**Proteins of wild-type rat heart ventricle at three weeks of age (rows 1–214 of 2142)**

Ventricular tissue was taken from wild-type rats, crosses of Sprague-Dawley and Brown Norway strains, killed at three weeks of age. The tissue was washed, homogenized in a buffer containing a photocleavable surfactant, and the soluble proteins were digested and measured by label-free mass spectrometry. These animals serve as controls for rats lacking the splicing factor RBM20.

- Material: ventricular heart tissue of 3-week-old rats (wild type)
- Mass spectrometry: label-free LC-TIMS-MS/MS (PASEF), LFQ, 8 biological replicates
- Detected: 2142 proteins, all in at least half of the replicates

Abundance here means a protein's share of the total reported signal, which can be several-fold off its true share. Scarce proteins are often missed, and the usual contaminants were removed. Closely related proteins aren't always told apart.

- Myosin-6 (Myh6) [P02563]; 13%
- Actin, alpha cardiac muscle 1 (Actc1) [P68035]; 3.6%
- ATP synthase F(1) complex catalytic subunit beta, mitochondrial (Atp5f1b) [P10719]; 3%
- Myosin light chain 3 (Myl3) [P16409]; 1.9%
- ATP synthase F(1) complex subunit alpha, mitochondrial (Atp5f1a) [P15999]; 1.8%
- Myosin regulatory light chain 2, ventricular/cardiac muscle isoform (Myl2) [P08733]; 1.7%
- Albumin (Alb) [P02770]; 1.6%
- Tropomyosin alpha-1 chain (Tpm1) [P04692]; 1.4%
- Myosin-7 (Myh7) [P02564]; 1.3%
- Myosin-binding protein C, cardiac-type (Mybpc3) [P56741]; 1.3%
- Sarcoplasmic/endoplasmic reticulum calcium ATPase 2 (Atp2a2) [P11507]; 1.3%
- Malate dehydrogenase, mitochondrial (Mdh2) [P04636]; 1.3%
- Aconitate hydratase, mitochondrial (Aco2) [Q9ER34]; 1.1%
- Trifunctional enzyme subunit alpha, mitochondrial (Hadha) [Q64428]; 1.1%
- Hemoglobin subunit alpha-1/2 (Hba1) [P01946]; 0.96%
- ADP/ATP translocase 1 (Slc25a4) [Q05962]; 0.95%
- Glyceraldehyde-3-phosphate dehydrogenase (Gapdh) [P04797]; 0.89%
- Isocitrate dehydrogenase [NADP], mitochondrial (Idh2) [P56574]; 0.84%
- Fructose-bisphosphate aldolase A (Aldoa) [P05065]; 0.75%
- Alpha-enolase (Eno1) [P04764]; 0.71%
- Hemoglobin subunit beta-2 (P11517); 0.67%
- Myoglobin (Mb) [Q9QZ76]; 0.65%
- Long-chain specific acyl-CoA dehydrogenase, mitochondrial (Acadl) [P15650]; 0.61%
- Creatine kinase M-type (Ckm) [P00564]; 0.6%
- 3-ketoacyl-CoA thiolase, mitochondrial (Acaa2) [P13437]; 0.57%
- Aspartate aminotransferase, mitochondrial (Got2) [P00507]; 0.57%
- Cytochrome b-c1 complex subunit 2, mitochondrial (Uqcrc2) [P32551]; 0.57%
- L-lactate dehydrogenase B chain (Ldhb) [P42123]; 0.57%
- Desmin (Des) [P48675]; 0.56%
- 60 kDa heat shock protein, mitochondrial (Hspd1) [P63039]; 0.55%
- NADH-ubiquinone oxidoreductase 75 kDa subunit, mitochondrial (Ndufs1) [Q66HF1]; 0.54%
- Long-chain-fatty-acid--CoA ligase 1 (Acsl1) [P18163]; 0.54%
- Heat shock cognate 71 kDa protein (Hspa8) [P63018]; 0.53%
- Histone H4 (H4c2) [P62804]; 0.51%
- Very long-chain specific acyl-CoA dehydrogenase, mitochondrial (Acadvl) [P45953]; 0.51%
- Cytochrome b-c1 complex subunit 1, mitochondrial (Uqcrc1) [Q68FY0]; 0.51%
- Troponin I, cardiac muscle (Tnni3) [P23693]; 0.51%
- ATP synthase peripheral stalk subunit OSCP, mitochondrial (Atp5po) [Q06647]; 0.5%
- Troponin T, cardiac muscle (Tnnt2) [P50753]; 0.48%
- Trifunctional enzyme subunit beta, mitochondrial (Hadhb) [Q60587]; 0.47%
- Actin, cytoplasmic 1 (Actb) [P60711]; 0.45%
- 2-oxoglutarate dehydrogenase complex component E1 (Ogdh) [Q5XI78]; 0.45%
- Acetyl-CoA acetyltransferase, mitochondrial (Acat1) [P17764]; 0.45%
- Vinculin (Vcl) [P85972]; 0.43%
- Hemoglobin subunit beta-1 (Hbb) [P02091]; 0.42%
- Phosphoglycerate kinase 1 (Pgk1) [P16617]; 0.39%
- Spectrin alpha chain, non-erythrocytic 1 (Sptan1) [P16086]; 0.39%
- Electron transfer flavoprotein subunit alpha, mitochondrial (Etfa) [P13803]; 0.39%
- Fatty acid-binding protein, heart (Fabp3) [P07483]; 0.37%
- ATP synthase peripheral stalk subunit d, mitochondrial (Atp5pd) [P31399]; 0.37%
- Serotransferrin (Tf) [P12346]; 0.37%
- L-lactate dehydrogenase A chain (Ldha) [P04642]; 0.36%
- Pyruvate kinase PKM (Pkm) [P11980]; 0.36%
- Myosin-4 (Myh4) [Q29RW1]; 0.36%
- Heat shock protein HSP 90-beta (Hsp90ab1) [P34058]; 0.35%
- Malate dehydrogenase, cytoplasmic (Mdh1) [O88989]; 0.35%
- Citrate synthase, mitochondrial (Cs) [Q8VHF5]; 0.34%
- Stress-70 protein, mitochondrial (Hspa9) [P48721]; 0.33%
- Cytochrome c, somatic (Cycs) [P62898]; 0.33%
- Alpha-crystallin B chain (Cryab) [P23928]; 0.33%
- Histone H2A type 2-A (H2ac18) [P0CC09]; 0.33%
- Succinate dehydrogenase [ubiquinone] flavoprotein subunit, mitochondrial (Sdha) [Q920L2]; 0.33%
- Triosephosphate isomerase (Tpi1) [P48500]; 0.33%
- Vimentin (Vim) [P31000]; 0.31%
- Glycogen phosphorylase, muscle form (Pygm) [P09812]; 0.3%
- Electron transfer flavoprotein-ubiquinone oxidoreductase, mitochondrial (Etfdh) [Q6UPE1]; 0.3%
- Solute carrier family 25 member 3 (Slc25a3) [P16036]; 0.29%
- Tubulin beta-4B chain (Tubb4b) [Q6P9T8]; 0.29%
- MICOS complex subunit Mic60 (Immt) [Q3KR86]; 0.29%
- Pyruvate dehydrogenase E1 component subunit beta, mitochondrial (Pdhb) [P49432]; 0.29%
- Histone H2B type 1 (Q00715); 0.28%
- Non-selective voltage-gated ion channel VDAC1 (Vdac1) [Q9Z2L0]; 0.28%
- NADH dehydrogenase [ubiquinone] iron-sulfur protein 2, mitochondrial (Ndufs2) [Q641Y2]; 0.28%
- Creatine kinase S-type, mitochondrial (Ckmt2) [P09605]; 0.28%
- Cytochrome c oxidase subunit 4 isoform 1, mitochondrial (Cox4i1) [P10888]; 0.27%
- ATP synthase F(0) complex subunit g, mitochondrial (Atp5mg) [Q6PDU7]; 0.26%
- Tubulin alpha-4A chain (Tuba4a) [Q5XIF6]; 0.26%
- Fumarate hydratase, mitochondrial (Fh) [P14408]; 0.26%
- Hydroxyacyl-coenzyme A dehydrogenase, mitochondrial (Hadh) [Q9WVK7]; 0.25%
- Peptidyl-prolyl cis-trans isomerase A (Ppia) [P10111]; 0.25%
- Electron transfer flavoprotein subunit beta (Etfb) [Q68FU3]; 0.25%
- Cytochrome c oxidase subunit 2 (Mt-co2) [P00406]; 0.25%
- Dystrophin (Dmd) [P11530]; 0.25%
- Cytochrome c oxidase subunit 5A, mitochondrial (Cox5a) [P11240]; 0.24%
- Elongation factor 2 (Eef2) [P05197]; 0.24%
- NADH dehydrogenase [ubiquinone] flavoprotein 2, mitochondrial (Ndufv2) [P19234]; 0.24%
- NADH dehydrogenase [ubiquinone] 1 alpha subcomplex subunit 10, mitochondrial (Ndufa10) [Q561S0]; 0.24%
- Cytochrome b-c1 complex subunit Rieske, mitochondrial (Uqcrfs1) [P20788]; 0.23%
- Medium-chain specific acyl-CoA dehydrogenase, mitochondrial (Acadm) [P08503]; 0.23%
- Glycogen phosphorylase, brain form (Pygb) [P53534]; 0.23%
- Annexin A6 (Anxa6) [P48037]; 0.23%
- Alpha-actinin-4 (Actn4) [Q9QXQ0]; 0.23%
- Dihydrolipoyl dehydrogenase, mitochondrial (Dld) [Q6P6R2]; 0.22%
- Pyruvate dehydrogenase E1 component subunit alpha, somatic form, mitochondrial (Pdha1) [P26284]; 0.22%
- Sodium/potassium-transporting ATPase subunit alpha-1 (Atp1a1) [P06685]; 0.22%
- ATP synthase peripheral stalk subunit b, mitochondrial (Atp5pb) [P19511]; 0.22%
- Aldehyde dehydrogenase, mitochondrial (Aldh2) [P11884]; 0.22%
- Elongation factor 1-alpha 2 (Eef1a2) [P62632]; 0.22%
- Elongation factor Tu, mitochondrial (Tufm) [P85834]; 0.21%
- ATP synthase F(1) complex subunit gamma, mitochondrial (Atp5f1c) [P35435]; 0.21%
- 2,4-dienoyl-CoA reductase [(3E)-enoyl-CoA-producing], mitochondrial (Decr1) [Q64591]; 0.21%
- Histone H1.4 (H1-4) [P15865]; 0.21%
- Dihydrolipoyllysine-residue acetyltransferase component of pyruvate dehydrogenase complex, mitochondrial (Dlat) [P08461]; 0.2%
- Methylmalonate-semialdehyde/malonate-semialdehyde dehydrogenase [acylating], mitochondrial (Aldh6a1) [Q02253]; 0.2%
- Glucose-6-phosphate isomerase (Gpi) [Q6P6V0]; 0.2%
- Carnitine O-palmitoyltransferase 2, mitochondrial (Cpt2) [P18886]; 0.19%
- NADH dehydrogenase [ubiquinone] 1 alpha subcomplex subunit 9, mitochondrial (Ndufa9) [Q5BK63]; 0.19%
- Ryanodine receptor 2 (Ryr2) [B0LPN4]; 0.19%
- Carnitine O-palmitoyltransferase 1, muscle isoform (Cpt1b) [Q63704]; 0.18%
- ADP/ATP translocase 2 (Slc25a5) [Q09073]; 0.18%
- Endoplasmic reticulum chaperone BiP (Hspa5) [P06761]; 0.18%
- Transitional endoplasmic reticulum ATPase (Vcp) [P46462]; 0.18%
- Heat shock protein beta-1 (Hspb1) [P42930]; 0.17%
- Acyl-coenzyme A thioesterase 2, mitochondrial (Acot2) [O55171]; 0.17%
- Short-chain specific acyl-CoA dehydrogenase, mitochondrial (Acads) [P15651]; 0.17%
- 3-hydroxyacyl-CoA dehydrogenase type-2 (Hsd17b10) [O70351]; 0.17%
- Succinyl-CoA:3-ketoacid coenzyme A transferase 1, mitochondrial (Oxct1) [B2GV06]; 0.17%
- Calsequestrin-2 (Casq2) [P51868]; 0.16%
- Cytochrome c oxidase subunit 6C-2 (Cox6c2) [P11951]; 0.16%
- ATP synthase F(0) complex subunit f, mitochondrial (Atp5mf) [D3ZAF6]; 0.16%
- Non-selective voltage-gated ion channel VDAC3 (Vdac3) [Q9R1Z0]; 0.16%
- Clathrin heavy chain 1 (Cltc) [P11442]; 0.16%
- Leucine-rich PPR motif-containing protein, mitochondrial (Lrpprc) [Q5SGE0]; 0.16%
- Plectin (Plec) [P30427]; 0.16%
- Enoyl-CoA delta isomerase 1, mitochondrial (Eci1) [P23965]; 0.15%
- Succinate dehydrogenase [ubiquinone] iron-sulfur subunit, mitochondrial (Sdhb) [P21913]; 0.15%
- Prelamin-A/C (Lmna) [P48679]; 0.15%
- Myosin-9 (Myh9) [Q62812]; 0.14%
- Annexin A5 (Anxa5) [P14668]; 0.14%
- Prohibitin 1 (Phb1) [P67779]; 0.14%
- 14-3-3 protein epsilon (Ywhae) [P62260]; 0.14%
- PDZ and LIM domain protein 5 (Pdlim5) [Q62920]; 0.14%
- Elongation factor 1-alpha 1 (Eef1a1) [P62630]; 0.14%
- Phosphoglycerate mutase 2 (Pgam2) [P16290]; 0.14%
- Cytochrome c oxidase subunit 5B, mitochondrial (Cox5b) [P12075]; 0.13%
- Filamin-C (Flnc) [D3ZHA0]; 0.13%
- Non-selective voltage-gated ion channel VDAC2 (Vdac2) [P81155]; 0.13%
- Peroxiredoxin-2 (Prdx2) [P35704]; 0.13%
- Prohibitin-2 (Phb2) [Q5XIH7]; 0.13%
- Caveolae-associated protein 1 (Cavin1) [P85125]; 0.13%
- Peroxiredoxin-5, mitochondrial (Prdx5) [Q9R063]; 0.13%
- Dihydrolipoyllysine-residue succinyltransferase component of 2-oxoglutarate dehydrogenase complex, mitochondrial (Dlst) [Q01205]; 0.13%
- ATP synthase peripheral stalk subunit F6, mitochondrial (Atp5pf) [P21571]; 0.13%
- Enoyl-CoA hydratase, mitochondrial (Echs1) [P14604]; 0.13%
- Succinate--CoA ligase [ADP/GDP-forming] subunit alpha, mitochondrial (Suclg1) [P13086]; 0.12%
- Hexokinase-1 (Hk1) [P05708]; 0.12%
- Carnitine O-acetyltransferase (Crat) [Q704S8]; 0.11%
- EH domain-containing protein 2 (Ehd2) [Q4V8H8]; 0.11%
- Large ribosomal subunit protein uL10 (Rplp0) [P19945]; 0.11%
- Fatty acid-binding protein, adipocyte (Fabp4) [P70623]; 0.11%
- Adenylate kinase isoenzyme 1 (Ak1) [P39069]; 0.11%
- Isocitrate dehydrogenase [NAD] subunit alpha, mitochondrial (Idh3a) [Q99NA5]; 0.11%
- Phosphoglucomutase-1 (Pgm1) [P38652]; 0.11%
- Actin, alpha skeletal muscle (Acta1) [P68136]; 0.11%
- Tubulin alpha-1B chain (Tuba1b) [Q6P9V9]; 0.11%
- Ubiquitin-like modifier-activating enzyme 1 (Uba1) [Q5U300]; 0.11%
- Thioredoxin-dependent peroxide reductase, mitochondrial (Prdx3) [Q9Z0V6]; 0.11%
- Apolipoprotein A-I (Apoa1) [P04639]; 0.1%
- Carbonyl reductase [NADPH] 1 (Cbr1) [P47727]; 0.1%
- Isocitrate dehydrogenase [NAD] subunit beta, mitochondrial (Idh3B) [Q68FX0]; 0.1%
- Galectin-1 (Lgals1) [P11762]; 0.1%
- Aspartate aminotransferase, cytoplasmic (Got1) [P13221]; 0.1%
- Murinoglobulin-1 (Mug1) [Q03626]; 0.1%
- 10 kDa heat shock protein, mitochondrial (Hspe1) [P26772]; 0.098%
- Phosphatidylethanolamine-binding protein 1 (Pebp1) [P31044]; 0.098%
- Alpha-2-HS-glycoprotein (Ahsg) [P24090]; 0.097%
- Protein disulfide-isomerase A3 (Pdia3) [P11598]; 0.097%
- Junction plakoglobin (Jup) [Q6P0K8]; 0.096%
- Annexin A2 (Anxa2) [Q07936]; 0.095%
- ATP synthase F(0) complex subunit e, mitochondrial (Atp5me) [P29419]; 0.092%
- Creatine kinase B-type (Ckb) [P07335]; 0.09%
- Complement C3 (C3) [P01026]; 0.09%
- Hydroxysteroid dehydrogenase-like protein 2 (Hsdl2) [Q4V8F9]; 0.089%
- Histone H3.3 (H3-3b) [P84245]; 0.088%
- Small ribosomal subunit protein uS2 (Rpsa) [P38983]; 0.087%
- Moesin (Msn) [O35763]; 0.086%
- Glutamate dehydrogenase 1, mitochondrial (Glud1) [P10860]; 0.086%
- Aldo-keto reductase family 1 member B1 (Akr1b1) [P07943]; 0.086%
- Acyl-CoA-binding protein (Dbi) [P11030]; 0.086%
- Enoyl-CoA delta isomerase 2 (Eci2) [Q5XIC0]; 0.086%
- Beta-enolase (Eno3) [P15429]; 0.085%
- Heterogeneous nuclear ribonucleoprotein K (Hnrnpk) [P61980]; 0.085%
- Microtubule-associated protein 4 (Map4) [Q5M7W5]; 0.083%
- EH domain-containing protein 1 (Ehd1) [Q641Z6]; 0.083%
- Serpin H1 (Serpinh1) [P29457]; 0.083%
- Cysteine and glycine-rich protein 3 (Csrp3) [P50463]; 0.083%
- Heterogeneous nuclear ribonucleoproteins A2/B1 (Hnrnpa2b1) [A7VJC2]; 0.082%
- Alpha-actinin-1 (Actn1) [Q9Z1P2]; 0.081%
- Endoplasmin (Hsp90b1) [Q66HD0]; 0.08%
- Medium-chain acyl-CoA ligase ACSF2, mitochondrial (Acsf2) [Q499N5]; 0.08%
- Apoptosis-inducing factor 1, mitochondrial (Aifm1) [Q9JM53]; 0.079%
- Ubiquitin-ribosomal protein eS31 fusion protein (Rps27a/Uba52/Ubb/…) [P62982]; 0.078%
- Delta(3,5)-Delta(2,4)-dienoyl-CoA isomerase, mitochondrial (Ech1) [Q62651]; 0.077%
- Complex I assembly factor ACAD9, mitochondrial (Acad9) [B1WC61]; 0.076%
- Heat shock protein beta-6 (Hspb6) [P97541]; 0.076%
- Tripartite motif-containing protein 72 (Trim72) [A0JPQ4]; 0.076%
- Mitochondrial 2-oxoglutarate/malate carrier protein (Slc25a11) [P97700]; 0.075%
- Heterogeneous nuclear ribonucleoprotein M (Hnrnpm) [Q62826]; 0.074%
- Cysteine-rich protein 2 (Crip2) [P36201]; 0.073%
- Methylcrotonoyl-CoA carboxylase beta chain, mitochondrial (Mccc2) [Q5XIT9]; 0.073%
- Cytochrome c oxidase subunit 7A2, mitochondrial (Cox7a2) [P35171]; 0.073%
- ATP-dependent 6-phosphofructokinase, muscle type (Pfkm) [P47858]; 0.071%
- Alpha-1-antiproteinase (Serpina1) [P17475]; 0.071%
- Atypical kinase COQ8A, mitochondrial (Coq8a) [Q5BJQ0]; 0.071%
- Small ribosomal subunit protein eS12 (Rps12) [P63324]; 0.071%
- Mitochondrial import receptor subunit TOM22 homolog (Tomm22) [Q75Q41]; 0.07%
- Rho GDP-dissociation inhibitor 1 (Arhgdia) [Q5XI73]; 0.07%
- Alpha-1-macroglobulin (A1m) [Q63041]; 0.07%
- Peroxiredoxin-6 (Prdx6) [O35244]; 0.069%
- Protein disulfide-isomerase (P4hb) [P04785]; 0.069%
- Tubulin beta-5 chain (Tubb5) [P69897]; 0.069%
- Myosin light polypeptide 6 (Myl6) [Q64119]; 0.068%
- Nucleoside diphosphate kinase B (Nme2) [P19804]; 0.068%
- Propionyl-CoA carboxylase alpha chain, mitochondrial (Pcca) [P14882]; 0.068%

Sarcomere proteins such as cardiac myosin heavy chain, cardiac actin and the ventricular myosin light chains rank highest together with subunits of ATP synthase, followed by enzymes of the citric acid cycle and fatty acid oxidation, as expected for heart muscle that relies on oxidative metabolism. Albumin, hemoglobin and serotransferrin come from blood retained in the tissue. Myosin-7, the beta heavy chain, is present alongside the dominant alpha chain, as is usual in young rat ventricle.